Title: rpsM – Small ribosomal subunit protein uS13 in Zymomonas mobilis

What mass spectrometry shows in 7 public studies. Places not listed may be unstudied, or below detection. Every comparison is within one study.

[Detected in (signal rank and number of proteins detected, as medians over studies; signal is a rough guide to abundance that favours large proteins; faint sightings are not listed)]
- cultured cells  #60 of 1500 (7 studies, 45 to 97)

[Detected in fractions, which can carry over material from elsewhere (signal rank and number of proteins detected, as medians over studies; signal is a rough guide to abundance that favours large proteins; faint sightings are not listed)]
- cultured cells, culture medium  #120 of 1200 (1 study)

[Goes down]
- cellobiose-adapted growth vs glucose growth — cell pellets of Zymomonas mobilis ZM4 expressing Caulobacter crescentus glycosyl hydrolase GH3 — 1.7x (n=3)
- aerobic vs anaerobic growth, rich medium, stationary phase — Zymomonas mobilis ZM4 cells grown in rich medium with glucose — 1.5x (n=3)